Ixodes ricinus A0A0K8RHC8, Superoxide dismutase

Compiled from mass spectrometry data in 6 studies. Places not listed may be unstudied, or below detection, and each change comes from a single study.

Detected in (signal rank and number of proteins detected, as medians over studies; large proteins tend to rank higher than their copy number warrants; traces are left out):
- midgut: #10 of 620 (4 studies, 1 to 13)
- eggs: #26 of 210 (1 study)
- hemocytes: #51 of 220 (1 study)

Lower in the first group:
- midgut of adult female Ixodes ricinus ticks | 3 days of feeding vs unfed | 2.6× (n=3)